## TUFA (Elongation factor Tu, chloroplastic) in Arabidopsis thaliana

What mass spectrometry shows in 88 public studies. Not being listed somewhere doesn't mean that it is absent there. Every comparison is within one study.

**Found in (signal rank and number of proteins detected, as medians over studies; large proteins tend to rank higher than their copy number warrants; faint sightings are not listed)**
- seedling [#26 of 3800 (21 studies, middle half 18 to 67)]
- rosette [#28 of 2500 (5 studies, 12 to 50)]
- whole plant [#49 of 4600 (5 studies, 24 to 260)]
- seedling (Arabidopsis thaliana with Actinacidiphila cocklensis) [#35 of 2400 (1 study)]
- seedling (Arabidopsis thaliana with Actinacidiphila bryophytorum) [#38 of 2400 (1 study)]
- leaf [#43 of 2100 (17 studies, middle half 38 to 51)]
- shoot [#70 of 4100 (6 studies, 22 to 300)]
- leaf epidermis (Arabidopsis thaliana with Fusarium graminearum) [#90 of 3600 (1 study)]
- leaf epidermis [#97 of 3700 (1 study)]
- cell suspension culture [#130 of 4800 (1 study)]
- cultured cells [#110 of 3500 (3 studies, 25 to 160)]
- root [#190 of 4800 (7 studies, 160 to 590)]
- mature pollen [#180 of 3700 (1 study)]
- embryo [#210 of 1900 (1 study)]
- leaf trichomes [#190 of 940 (1 study)]
- seed [#350 of 1400 (3 studies, 210 to 630)]
- dry seed [#570 of 2800 (1 study)]

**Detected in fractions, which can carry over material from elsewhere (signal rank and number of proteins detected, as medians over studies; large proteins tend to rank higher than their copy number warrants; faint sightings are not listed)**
- leaf nuclei, nuclear extract [#6 of 1600 (1 study)]
- leaf, chloroplasts [#29 of 1400 (1 study)]
- chloroplasts [#68 of 2000 (2 studies, 37 to 99)]
- inflorescence, nuclei-enriched extract [#91 of 3200 (1 study)]
- leaf, ammonium sulfate fraction [#61 of 1300 (1 study)]
- leaf, membranes [#80 of 2000 (2 studies, 52 to 110)]
- cell suspension culture, soluble fraction [#150 of 6000 (1 study)]
- leaf, cell wall [#95 of 2300 (1 study)]
- leaf, lipid droplets [#26 of 140 (1 study)]
- cultured cells, clathrin-coated vesicles [#150 of 3400 (1 study)]
- pollen, mitochondria [#75 of 880 (1 study)]
- shoot, thylakoids [#140 of 2600 (1 study)]
- leaf, Golgi apparatus [#88 of 730 (1 study)]
- cotyledon, soluble fraction [#160 of 1800 (1 study)]
- leaf, thylakoid membranes [#130 of 1100 (3 studies, 110 to 150)]
- seed, polysomes [#300 of 5300 (1 study)]
- hypocotyl, cytosol [#290 of 2900 (1 study)]
- thylakoid, stroma lamellae [#120 of 410 (1 study)]
- seed, monosomes [#460 of 6300 (1 study)]
- hypocotyl, membranes [#220 of 910 (1 study)]
- leaf, apoplastic fluid [#370 of 1300 (1 study)]

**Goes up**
- top1top2 double knockout vs wild type Col-0, in endogenous peptides extracted from leaves of 6-week-old Arabidopsis thaliana plants: 2.7x (n=3)
- 48 h vs 26 h after imbibition, in seeds of Arabidopsis thaliana Col-0: 2.1x (n=3)
- 72 h vs 48 h after imbibition, in seeds of Arabidopsis thaliana Col-0: 2.4x (n=3)
- 8 h white light vs 0 h (etiolated), in whole seedlings of Arabidopsis thaliana Col-0 grown 3 days in the dark: 1.6x (n=3)
- 12 h white light vs 0 h (etiolated), in whole seedlings of Arabidopsis thaliana Col-0 grown 3 days in the dark: 1.8x (n=3)
- 24 h white light vs 0 h (etiolated), in whole seedlings of Arabidopsis thaliana Col-0 grown 3 days in the dark: 3.9x (n=3)
- 48 h white light vs 0 h (etiolated), in whole seedlings of Arabidopsis thaliana Col-0 grown 3 days in the dark: 6.2x (n=3); this study has 2 more such comparisons
- 100 mM NaCl vs no added NaCl, in culture medium of Arabidopsis thaliana seedlings co-cultivated with Trichoderma harzianum CBS 226.95 in liquid PNM medium: 59x (n=3)

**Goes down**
- 150 mM NaCl for 2 days vs untreated, in Col-0, in seedlings of Arabidopsis thaliana Col-0: 1.6x (n=3)
- lincomycin vs untreated, in Col-0, in 6-day-old Arabidopsis thaliana Col-0 seedlings: 3.4x (n=3)
- lincomycin vs untreated, in gun1-102 mutant, in 6-day-old Arabidopsis thaliana gun1-102 mutant seedlings: 2.9x (n=3)
- nitrogen starvation vs control with nitrogen, in Arabidopsis thaliana Col-0 plants: 2x (n=4)
- nitrogen starvation vs control with nitrogen, in atg5 knockout, in Arabidopsis thaliana plants: 1.7x (n=4)

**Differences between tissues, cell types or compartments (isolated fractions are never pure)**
- purified trichomes vs trichome-depleted leaf, in Arabidopsis thaliana: 13x lower (n=4)